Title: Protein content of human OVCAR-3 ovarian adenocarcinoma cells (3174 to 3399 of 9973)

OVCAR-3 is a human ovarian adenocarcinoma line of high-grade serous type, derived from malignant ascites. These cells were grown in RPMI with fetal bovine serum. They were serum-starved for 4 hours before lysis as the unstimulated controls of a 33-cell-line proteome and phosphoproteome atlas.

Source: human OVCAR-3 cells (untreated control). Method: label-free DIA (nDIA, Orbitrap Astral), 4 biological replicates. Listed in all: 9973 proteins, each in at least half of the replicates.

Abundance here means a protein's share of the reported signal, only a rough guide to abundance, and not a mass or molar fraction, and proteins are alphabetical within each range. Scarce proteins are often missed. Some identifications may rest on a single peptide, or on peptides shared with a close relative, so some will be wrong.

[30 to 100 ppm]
AARS2 [Q5JTZ9]; ABCB6 [Q9NP58]; ACBD5 [Q5T8D3]; ACP2 [P11117]; ADGB [Q8N7X0]; ADGRG1 [Q9Y653]; ADPRM [Q3LIE5]; AGO1 [Q9UL18]; AKT1 [P31749]; ANKFY1 [Q9P2R3]; ANKS1A [Q92625]; ARGLU1 [Q9NWB6]; ARHGAP8 [P85298]; ARID1A [O14497]; ARL8B [Q9NVJ2]; ATPAF1 [Q5TC12]; AUP1 [Q9Y679]; B3GAT3 [O94766].
BACC1 [Q8IXM2]; BAG5 [Q9UL15]; BCR [P11274]; C11orf68 [Q9H3H3]; CA13 [Q8N1Q1]; CAMK1D [Q8IU85]; CASK [O14936]; CAVIN1 [Q6NZI2]; CBL [P22681]; CDK4 [P11802]; CDK5 [Q00535]; CDKAL1 [Q5VV42]; CHD1L [Q86WJ1]; CHMP2B [Q9UQN3]; CHMP3 [Q9Y3E7]; CHMP7 [Q8WUX9]; CLCC1 [Q96S66]; CLMN [Q96JQ2].
COG4 [Q9H9E3]; CPD [O75976]; CSNK1D [P48730]; CUL7 [Q14999]; CWC22 [Q9HCG8]; CYTH2 [Q99418]; DCTN6 [O00399]; DHRS1 [Q96LJ7]; DHRS7B [Q6IAN0]; DNAJB12 [Q9NXW2]; DNAJB6 [O75190]; DOHH [Q9BU89]; EEFSEC [P57772]; EML3 [Q32P44]; ENDOD1 [O94919]; EPPK1 [P58107]; EXOC1 [Q9NV70]; EXOSC10 [Q01780].
EXOSC6 [Q5RKV6]; FAM83H [Q6ZRV2]; FASTKD2 [Q9NYY8]; FCF1 [Q9Y324]; FCHO2 [Q0JRZ9]; FDFT1 [P37268]; FKBP5 [Q13451]; GALM [Q96C23]; GCLM [P48507]; GGA2 [Q9UJY4]; GNG10 [P50151]; GNPDA2 [Q8TDQ7]; GOLGA5 [Q8TBA6]; GOLPH3L [Q9H4A5]; GOPC [Q9HD26]; GRIPAP1 [Q4V328]; GRN [P28799]; GTF2B [Q00403].
GTF2E1 [P29083]; HDAC6 [Q9UBN7]; HELLS [Q9NRZ9]; HLA-C [P10321]; HMG20A [Q9NP66]; HMMR [O75330]; HSD17B11 [Q8NBQ5]; HSDL1 [Q3SXM5]; IMPDH1 [P20839]; INF2 [Q27J81]; INPPL1 [O15357]; ISOC2 [Q96AB3]; IST1 [P53990]; ITGA6 [P23229]; KATNA1 [O75449]; KIF4A [O95239]; KLHL14 [Q9P2G3]; LAMC1 [P11047].
LGSN [Q5TDP6]; LLGL2 [Q6P1M3]; LNPK [Q9C0E8]; LPCAT1 [Q8NF37]; LRSAM1 [Q6UWE0]; MAGOH [P61326]; MAP7D1 [Q3KQU3]; MED23 [Q9ULK4]; MFN2 [O95140]; MGAT2 [Q10469]; MGMT [P16455]; Mgu [P10746]; MMP1 [P03956]; MRPL28 [Q13084]; MRPS12 [O15235]; MTA3 [Q9BTC8]; MTM1 [Q13496]; MYO18A [Q92614].
MYO9A [B2RTY4]; NARS2 [Q96I59]; NDC1 [Q9BTX1]; NDUFAF7 [Q7L592]; NEK7 [Q8TDX7]; NIBAN1 [Q9BZQ8]; NMNAT1 [Q9HAN9]; NPC1 [O15118]; NT5E [P21589]; NUCB2 [P80303]; NUDT4 [Q9NZJ9]; NUP188 [Q5SRE5]; OCRL [Q01968]; OPHN1 [O60890]; ORMDL1 [Q9P0S3]; OS9 [Q13438]; PAK1IP1 [Q9NWT1]; PARVA [Q9NVD7].
PBRM1 [Q86U86]; PDPR [Q8NCN5]; PEX1 [O43933]; PHIP [Q8WWQ0]; PLK1 [P53350]; POLD2 [P49005]; POLR3E [Q9NVU0]; POMP [Q9Y244]; PPFIBP2 [Q8ND30]; PPIL4 [Q8WUA2]; PPIP5K2 [O43314]; PPP1R2B [Q6NXS1]; PPP1R8 [Q12972]; PRSS23 [O95084]; PRUNE1 [Q86TP1]; PTPN6 [P29350]; PTPRJ [Q12913]; PYHIN1 [Q6K0P9].
RAB4B [P61018]; RAB8A [P61006]; RANBP6 [O60518]; REPS1 [Q96D71]; RFX1 [P22670]; RIOX1 [Q9H6W3]; RNF213 [Q63HN8]; ROCK1 [Q13464]; RP2 [O75695]; RRAS2 [P62070]; SBNO1 [A3KN83]; SDF2 [Q99470]; SEC24A [O95486]; SEPTIN8 [Q92599]; SH2D4A [Q9H788]; SH3PXD2B [A1X283]; SLC25A20 [O43772]; SLC29A1 [Q99808].
SLC44A2 [Q8IWA5]; SLC7A1 [P30825]; SLX9 [Q9NSI2]; SMPD4 [Q9NXE4]; SORT1 [Q99523]; SPAG5 [Q96R06]; SPINT2 [O43291]; SPOUT1 [Q5T280]; SRC [P12931]; SRPK2 [P78362]; STRN [O43815]; STX12 [Q86Y82]; STX5 [Q13190]; STX6 [O43752]; STXBP2 [Q15833]; SURF6 [O75683]; TAOK3 [Q9H2K8]; TARBP2 [Q15633].
TBC1D5 [Q92609]; TBK1 [Q9UHD2]; TM9SF1 [O15321]; TNS3 [Q68CZ2]; TOLLIP [Q9H0E2]; TP53 [P04637]; TPRG1L [Q5T0D9]; TPRKB [Q9Y3C4]; TRIM33 [Q9UPN9]; TRIM47 [Q96LD4]; TRIP4 [Q15650]; TRMT6 [Q9UJA5]; TRUB1 [Q8WWH5]; TST [Q16762]; TTC38 [Q5R3I4]; TXNDC9 [O14530]; UBE2E1 [P51965]; UBE2T [Q9NPD8].
UBR7 [Q8N806]; UBXN4 [Q92575]; URB2 [Q14146]; USP11 [P51784]; USP24 [Q9UPU5]; USP47 [Q96K76]; UTP11 [Q9Y3A2]; VAC14 [Q08AM6]; VAMP7 [P51809]; VCPIP1 [Q96JH7]; VPS35L [Q7Z3J2]; VPS37A [Q8NEZ2]; VPS51 [Q9UID3]; VPS52 [Q8N1B4]; VWA8 [A3KMH1]; WASH3P/WASH2P [C4AMC7]; WASL [O00401]; WDR4 [P57081].
WDR44 [Q5JSH3]; WDR75 [Q8IWA0]; WTAP [Q15007]; YAP1 [P46937]; YIF1A [O95070]; YIPF3 [Q9GZM5]; YIPF5 [Q969M3]; ZC3HAV1L [Q96H79]; ZCCHC8 [Q6NZY4]; ZNF512 [Q96ME7].